Homo sapiens Very-long-chain 3-oxoacyl-CoA reductase (HSD17B12) (entries 1 to 285 of 1142)

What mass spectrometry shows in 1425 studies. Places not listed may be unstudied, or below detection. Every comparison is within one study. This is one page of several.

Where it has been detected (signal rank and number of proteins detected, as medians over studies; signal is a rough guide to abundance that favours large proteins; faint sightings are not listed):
intestinal organoid monolayers (Homo sapiens with microbial community); #59 of 6300 (1 study)
prostate cancer organoids; #100 of 7100 (1 study)
NUGC-4 cells; #87 of 2300 (1 study)
SW1463 cells; #190 of 8600 (1 study)
MKN45 cells; #120 of 2400 (1 study)
bile duct; #180 of 4600 (1 study)
differentiated neural progenitor cells; #200 of 5900 (1 study)
SU.86.86 cells; #260 of 7900 (1 study)
NCI-H660 cells; #280 of 9500 (1 study)
SK-MEL-28 cells; #260 of 7000 (2 studies, 240 to 290)
thoracic aorta; #270 of 6800 (1 study)
valve interstitial cells; #290 of 7600 (1 study)
BxPC-3 cells; #190 of 3300 (3 studies, 190 to 950)
prostate tumor orthograft (Homo sapiens with Mus musculus); #180 of 3000 (1 study)
hepatic stellate cells; #270 of 6400 (1 study)
Huh7 cells (Homo sapiens with SARS coronavirus); #270 of 6500 (1 study)
iPSC-derived endothelial cells; #280 of 6700 (1 study)
MEG-01 cells; #290 of 7300 (2 studies, 170 to 420)
Calu-3 cells; #310 of 7400 (2 studies, 260 to 360)
TT cells; #320 of 8100 (1 study)
OVCAR-3 cells; #350 of 8700 (2 studies, 160 to 530)
PEO1 cells; #300 of 6300 (1 study)
N/TERT-1 keratinocytes; #340 of 6900 (1 study)
Hs 578T cells; #310 of 5800 (1 study)
Calu-3 cells (Homo sapiens with Severe acute respiratory syndrome coronavirus 2); #360 of 7400 (4 studies, 190 to 890)
PSN1 cells; #400 of 8900 (1 study)
intestinal epithelial cell monolayers; #320 of 5500 (1 study)
LS180 cells; #460 of 11000 (1 study)
BJ fibroblasts; #220 of 2500 (1 study)
COR-L24 cells; #420 of 8500 (1 study)
NUGC cells; #220 of 2200 (1 study)
QH cells; #280 of 3500 (1 study)
skin-derived mast cells; #300 of 4100 (1 study)
Flp-In T-REx 293 cells; #430 of 8300 (1 study)
NCI-H292 cells; #230 of 2000 (1 study)
retinal pigment epithelium; #450 of 7100 (1 study)
tumor-associated macrophages; #360 of 4700 (2 studies, 130 to 600)
CD4+ CAR-T cells; #380 of 5100 (1 study)
glioma stem cells; #450 of 7000 (3 studies, 360 to 690)
hTERT-BJ-5ta fibroblasts; #260 of 2300 (1 study)
microglia; #460 of 7200 (1 study)
MKN cells; #260 of 2200 (1 study)
SW620 cells; #440 of 6500 (5 studies, 220 to 930)
iPSC-derived dopaminergic neurons; #520 of 8800 (1 study)
patient-derived tumoroids; #470 of 6600 (1 study)
HFF-1 cells (Homo sapiens with Human betaherpesvirus 5); #420 of 5100 (1 study)
bone marrow-derived mesenchymal stromal cells; #150 of 650 (1 study)
retina; #380 of 4100 (2 studies, 290 to 480)
limbal epithelial stem cells; #380 of 4100 (1 study)
RH36 cells; #400 of 4300 (1 study)
KM12C cells; #500 of 6800 (1 study)
mammary xenograft tumor (Homo sapiens with Mus musculus); #560 of 8300 (1 study)
C3A cells; #360 of 3400 (1 study)
skin organoid epidermis; #530 of 7100 (1 study)
enteroids; #500 of 6300 (1 study)
EGI-1 cells; #480 of 5800 (1 study)
gastric cancer cell lines; #550 of 7500 (1 study)
Huh-7 Lunet cells; #330 of 2700 (1 study)
GP2d cells; #510 of 6200 (1 study)
HEK293 Flp-In cells; #600 of 8400 (1 study)
articular chondrocytes; #560 of 7200 (1 study)
CuFi-5 cells; #400 of 3700 (1 study)
jejunal enteroids; #540 of 6700 (1 study)
monocyte-derived macrophages; #440 of 4300 (9 studies, middle half 360 to 600)
colorectal cancer organoids; #520 of 6200 (3 studies, 200 to 710)
brown adipocytes; #370 of 3100 (1 study)
craniopharyngioma; #400 of 3600 (1 study)
KM12 cells; #500 of 5500 (2 studies, 400 to 600)
KM12L4a cells; #510 of 5600 (1 study)
liver metastasis; #570 of 7000 (1 study)
granulosa cells; #430 of 4000 (4 studies, 390 to 680)
SW480 and SW620 cells; #410 of 3700 (1 study)
DAOY cells; #530 of 5900 (2 studies, 250 to 800)
ME-1 cells; #520 of 5800 (1 study)
A673 cells; #530 of 5900 (2 studies, 370 to 680)
bone marrow mesenchymal stromal cells; #480 of 4800 (2 studies, 260 to 700)
SEM cells; #620 of 8100 (1 study)
cardiac microtissue; #400 of 3300 (1 study)
organotypic epidermis; #570 of 6700 (1 study)
Huh7 cells (Homo sapiens with MERS coronavirus); #580 of 6900 (1 study)
SK-MEL-2 cells; #570 of 6600 (1 study)
OV231 cells; #600 of 7200 (1 study)
synovial fibroblasts; #550 of 6000 (1 study)
brainstem; #450 of 4000 (1 study)
blood; #420 of 3400 (1 study)
adrenal gland; #580 of 6300 (3 studies, 420 to 800)
liver sinusoidal endothelial cells; #600 of 6800 (1 study)
low-grade serous ovarian cancer cells; #430 of 3400 (1 study)
IMR-90 cells; #640 of 7500 (1 study)
osteoblasts; #620 of 7100 (1 study)
BT-20 cells; #570 of 6000 (2 studies, 450 to 700)
OE33 cells; #500 of 4600 (2 studies, 270 to 730)
cultured cancer cells; #680 of 8300 (1 study)
SF188 cells; #390 of 2800 (1 study)
T24 cells; #570 of 5700 (3 studies, 540 to 680)
iPSC-derived cardiomyocyte differentiation culture; #500 of 4400 (1 study)
HT-29 cells; #640 of 7100 (6 studies, 210 to 2100)
HPAF-II cells; #400 of 2700 (3 studies, 280 to 680)
cervical squamous cell carcinoma cells; #620 of 6300 (1 study)
skin mast cells; #420 of 2900 (1 study)
exocrine pancreas; #590 of 5800 (2 studies, 410 to 770)
liver spheroids; #470 of 3700 (2 studies, 260 to 680)
gingival epithelial cells; #260 of 1100 (1 study)
hepatocyte spheroids; #440 of 3200 (3 studies, 420 to 630)
ARPE-19 cells; #640 of 6600 (2 studies, 490 to 780)
KYSE-270 cells; #720 of 8300 (1 study)
pancreatic cancer cells; #630 of 6300 (3 studies, 570 to 820)
HepAD38 cells; #530 of 4400 (1 study)
iPSC-derived astrocytes; #660 of 6800 (4 studies, 300 to 1100)
proximal tubular epithelial cells; #640 of 6400 (1 study)
glioblastoma stem cells; #430 of 2900 (2 studies, 330 to 540)
LGG275 astrocytoma cells; #580 of 5300 (1 study)
transplanted colon organoids; #550 of 4700 (1 study)
placenta barrier model; #680 of 7000 (1 study)
hCMEC/D3 cells; #600 of 5500 (2 studies, 180 to 1000)
diffuse intrinsic pontine glioma cells; #420 of 2600 (1 study)
cholangiocytes; #700 of 7500 (1 study)
colon goblet cells; #670 of 6800 (1 study)
hepatocytes; #490 of 3500 (7 studies, 290 to 780)
peripheral blood AML blasts; #610 of 5500 (1 study)
HSC-6 cells; #470 of 3200 (1 study)
GSC456 glioblastoma stem cells; #700 of 7000 (1 study)
ABC-1 cells; #490 of 3300 (1 study)
peripheral blood leukemia cells; #640 of 5600 (3 studies, 590 to 650)
colon organoids; #500 of 3300 (3 studies, 450 to 1100)
THP-1 macrophages (Homo sapiens with Vaccinia virus); #740 of 7200 (1 study)
pancreatic ductal adenocarcinoma xenograft (Homo sapiens with Mus musculus); #460 of 2800 (1 study)
AML blasts; #660 of 5800 (2 studies, 470 to 850)
N/TERT keratinocytes; #600 of 4700 (1 study)
3D bone model; #510 of 3300 (1 study)
SK-N-BE(2)-C cells; #610 of 4700 (1 study)
induced neurons; #680 of 5900 (5 studies, 97 to 2700)
PC-3 cells; #680 of 5800 (10 studies, middle half 590 to 1100)
bladder cancer cell lines; #620 of 4900 (1 study)
blastocyst; #680 of 5800 (1 study)
T-REx-293 cells; #750 of 7100 (2 studies, 650 to 850)
lung microvascular endothelial cells; #610 of 4600 (1 study)
skin tumor; #720 of 6500 (1 study)
ovarian tumor; #770 of 7300 (3 studies, 620 to 1300)
WM239A cells; #760 of 7200 (1 study)
neuroepithelial stem cells; #510 of 3200 (1 study)
adipocytes; #550 of 3700 (2 studies, 210 to 890)
induced pluripotent stem cells; #750 of 7000 (20 studies, middle half 580 to 1100)
A549 cells (Homo sapiens with Influenza B virus); #660 of 5300 (1 study)
QBI-293 cells; #770 of 7000 (1 study)
iPSC-derived neurons; #760 of 6800 (6 studies, 520 to 920)
prostate cancer cells; #850 of 8400 (2 studies, 630 to 1100)
pluripotent stem cells; #700 of 5600 (1 study)
pancreatic β-like cell spheroids; #450 of 2400 (1 study)
iPSC-derived macrophages; #630 of 4500 (4 studies, 200 to 970)
astrocytes (Homo sapiens with Severe acute respiratory syndrome coronavirus 2); #700 of 5600 (1 study)
Tig120 fibroblasts; #550 of 3500 (1 study)
ChiPS4 cells; #580 of 3900 (1 study)
cerebral organoids; #690 of 5400 (7 studies, 490 to 1300)
jejunal enterocytes; #740 of 6200 (1 study)
MCF10A cells; #710 of 5600 (9 studies, middle half 610 to 1200)
pancreatic tumor; #830 of 7600 (3 studies, 750 to 1100)
HepG2 cells; #730 of 5800 (21 studies, middle half 490 to 850)
pancreatic cancer cell lines; #560 of 3500 (1 study)
induced hepatocytes; #730 of 5900 (1 study)
internal thoracic artery endothelial cells; #530 of 3000 (1 study)
HFE145 cells; #470 of 2400 (1 study)
dermal fibroblasts; #730 of 5700 (9 studies, middle half 580 to 1000)
liver; #660 of 4700 (21 studies, middle half 520 to 900)
MDA-MB-468 cells; #760 of 6200 (4 studies, 470 to 1400)
SW480 cells; #780 of 6500 (9 studies, middle half 620 to 1000)
SK-HEP-1 cells; #590 of 3600 (1 study)
RD cells; #860 of 7700 (2 studies, 840 to 870)
temporal cortex; #680 of 4800 (2 studies, 320 to 1000)
SCC61 cells; #560 of 3300 (1 study)
THP-1 cells; #670 of 4600 (18 studies, middle half 490 to 1100)
1411H cells; #450 of 2100 (1 study)
right atrial appendage; #620 of 3900 (1 study)
LPS141 cells; #800 of 6600 (1 study)
KM12SM cells; #800 of 6700 (1 study)
OMM2.3 cells; #570 of 3300 (1 study)
Merkel cell carcinoma xenograft tumor (Homo sapiens with Mus musculus); #1000 of 11000 (1 study)
keratinocytes; #630 of 4100 (6 studies, 270 to 1600)
Patu-T cells; #520 of 2800 (1 study)
tumor pericytes; #740 of 5600 (1 study)
astrocytes (Homo sapiens with Human immunodeficiency virus 1 with Severe acute respiratory syndrome coronavirus 2); #740 of 5600 (1 study)
anterior lens capsule; #730 of 5500 (1 study)
pancreas; #670 of 4500 (5 studies, 590 to 1400)
epidermal keratinocytes; #540 of 2900 (3 studies, 200 to 2400)
iPSC-derived cardiac cells; #820 of 6800 (1 study)
THP-1 macrophages; #690 of 4800 (9 studies, middle half 580 to 820)
bone marrow mesenchymal stem cells; #630 of 4000 (3 studies, 390 to 940)
Caco-2 cells; #700 of 4900 (6 studies, 220 to 4700)
endothelial cells; #520 of 2700 (2 studies, 350 to 680)
adrenal medulla; #490 of 2400 (1 study)
embryonic stem cells; #840 of 7100 (6 studies, 400 to 2600)
rectal cancer; #640 of 4000 (1 study)
adipose tissue mast cells; #550 of 3000 (1 study)
H292 cells; #410 of 1700 (1 study)
UMRC-2 cells; #500 of 2400 (1 study)
Kasumi-1 cells; #730 of 5200 (2 studies, 700 to 760)
myospheres; #500 of 2500 (1 study)
A431 cells; #800 of 6200 (4 studies, 390 to 1800)
brain organoids (Homo sapiens with Oropouche virus); #740 of 5200 (1 study)
iPSC-derived midbrain dopaminergic neurons; #840 of 6800 (2 studies, 480 to 1200)
EA.hy926 cells; #910 of 7900 (2 studies, 340 to 1500)
cardiac fibroblasts; #580 of 3200 (2 studies, 400 to 770)
Huh1 cells; #790 of 5900 (2 studies, 700 to 890)
iPSC-derived microglia; #720 of 4800 (4 studies, 460 to 1000)
LS1034 cells; #920 of 7900 (1 study)
A549 cells (Homo sapiens with Influenza A virus); #870 of 7100 (4 studies, 730 to 1200)
HUVEC; #820 of 6000 (7 studies, 230 to 1300)
HFF-1 cells; #720 of 4700 (4 studies, 610 to 1100)
pancreatic tumor epithelium; #590 of 3200 (1 study)
monocyte-derived mature dendritic cells (Homo sapiens with Human alphaherpesvirus 2); #660 of 3900 (1 study)
NCI-H1975 cells; #790 of 5500 (2 studies, 740 to 830)
MDA-MB-415 cells; #670 of 4000 (1 study)
MIA PaCa-2 cells; #770 of 5200 (11 studies, middle half 530 to 810)
THP-1 cells (Homo sapiens with Semliki Forest virus); #750 of 4900 (1 study)
blood neutrophils; #630 of 3500 (10 studies, middle half 590 to 810)
endothelial colony forming cells; #970 of 8300 (1 study)
A375R cells; #800 of 5600 (1 study)
SCC-25 cells; #610 of 3300 (1 study)
kidney tubular epithelial cells; #1000 of 9200 (1 study)
dermal lymphatic endothelial cells; #730 of 4600 (1 study)
SCaBER cells; #800 of 5400 (1 study)
HCC1937 cells; #690 of 4100 (1 study)
C-28/I2 cells; #680 of 3800 (1 study)
iris; #580 of 2800 (1 study)
451Lu cells; #690 of 4000 (1 study)
monocyte-derived mature dendritic cells (Homo sapiens with Human alphaherpesvirus 1); #690 of 3900 (1 study)
skeletal muscle myotubes; #640 of 3400 (2 studies, 620 to 670)
UPMM3 cells; #630 of 3200 (1 study)
BE(2)-C cells; #820 of 5400 (2 studies, 630 to 1000)
iPS cells; #640 of 3400 (5 studies, 440 to 770)
SUM159PT cells; #830 of 5600 (6 studies, 580 to 1600)
carotid artery; #520 of 2200 (1 study)
stem cell-derived cerebral organoids; #830 of 5600 (1 study)
T47D cells; #680 of 3800 (7 studies, 330 to 1700)
MOLM-13 cells; #850 of 5800 (3 studies, 680 to 1100)
cultured breast cell line; #930 of 6900 (1 study)
IMR-32 cells; #630 of 3200 (1 study)
NCI-H1568 cells; #950 of 7200 (1 study)
primary hepatocytes; #790 of 4900 (3 studies, 410 to 1100)
macrophages; #680 of 3600 (2 studies, 550 to 810)
kidney tubulointerstitium; #930 of 6800 (1 study)
coronary artery endothelial cells; #630 of 3100 (3 studies, 560 to 630)
liver microtissues; #410 of 1300 (1 study)
heart left ventricle; #740 of 4300 (4 studies, 670 to 1300)
RERF-LC-KJ cells; #650 of 3300 (1 study)
Huh7 cells; #940 of 6900 (13 studies, middle half 660 to 1100)
amniotic fluid cells; #590 of 2700 (1 study)
cardiac endothelial cells; #1000 of 8400 (1 study)
HEK293 cells; #880 of 5900 (49 studies, middle half 650 to 1200)
AsPC-1 cells; #720 of 4000 (3 studies, 620 to 1400)
monocyte-derived mature dendritic cells; #710 of 3900 (1 study)
neutrophils; #620 of 2900 (5 studies, 500 to 1500)
intracellular in epithelial cells (Pseudomonas aeruginosa with Homo sapiens); #740 of 4200 (1 study)
HUVEC-CS cells; #890 of 5900 (1 study)
RCC4 cells; #920 of 6300 (1 study)
Ewing sarcoma cells; #990 of 7300 (1 study)
umbilical vein endothelial cells; #740 of 4100 (6 studies, 370 to 930)
leukemic stem/progenitor cells; #1000 of 7800 (1 study)
K029A cells; #940 of 6600 (1 study)
hepatic progenitor cells; #670 of 3400 (1 study)
A549 cells (Homo sapiens with Human adenovirus C serotype 5); #870 of 5600 (1 study)
patient-derived glioblastoma cells; #740 of 4100 (1 study)
H441 cells; #1000 of 7600 (3 studies, 1000 to 1500)
osteosarcoma cells; #990 of 7100 (1 study)
femoral artery; #710 of 3600 (1 study)
BT-474 cells; #920 of 6100 (3 studies, 790 to 3700)
differentiated neurons; #670 of 3200 (1 study)
giant cell tumor of bone cells; #990 of 7000 (1 study)
fibroblasts (Homo sapiens with human cytomegalovirus); #960 of 6600 (1 study)
olfactory mucosa; #680 of 3300 (1 study)
mature monocyte-derived dendritic cells (Homo sapiens with human herpesvirus 1); #720 of 3800 (1 study)
trophectoderm-like cells; #1100 of 8600 (1 study)
iPSC-derived neural cells; #1100 of 8300 (1 study)
dermal microvascular endothelial cells; #980 of 6700 (2 studies, 690 to 1300)
OECM-1 cells; #980 of 6700 (1 study)
SK-MEL-147 cells; #1100 of 8000 (1 study)
hTERT RPE-1 cells; #1000 of 7100 (3 studies, 810 to 1300)
HFF cells infected with parasites (Toxoplasma gondii with Homo sapiens); #760 of 4000 (1 study)
ovary; #720 of 3600 (2 studies, 630 to 810)
meibomian gland carcinoma cells; #740 of 3800 (1 study)
OKF6/TERT1 cells; #780 of 4100 (1 study)
low-density neutrophils; #690 of 3200 (1 study)
colorectal tumor; #770 of 4000 (5 studies, 350 to 990)
white matter; #610 of 2600 (5 studies, 360 to 1600)
jejunal mucosa; #970 of 6400 (1 study)